Chaperone protein ClpB2, chloroplastic (CLPB2), Oryza sativa

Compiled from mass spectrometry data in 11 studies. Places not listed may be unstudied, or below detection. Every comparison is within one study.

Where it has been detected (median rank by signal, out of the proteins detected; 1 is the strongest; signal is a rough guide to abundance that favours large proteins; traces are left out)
• anther [no. 150 of 1700 (1 study)]
• leaf [no. 400 of 6200 (7 studies, 98 to 2800)]
• seed [no. 700 of 6000 (1 study)]
• leaf (Oryza sativa with Magnaporthe oryzae) [no. 590 of 2300 (1 study)]
• shoot [no. 1000 of 4300 (1 study)]
• shoot (Oryza sativa with Rhizoctonia solani) [no. 1000 of 4300 (1 study)]
• seedling [no. 1100 of 4200 (1 study)]

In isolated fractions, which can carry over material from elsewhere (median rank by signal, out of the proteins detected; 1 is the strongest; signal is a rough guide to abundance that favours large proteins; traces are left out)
• mature grain, starch granules [no. 270 of 1200 (1 study)]

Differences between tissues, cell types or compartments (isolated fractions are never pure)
• Oryza sativa; seed vs leaf: 6.5× higher (n=3)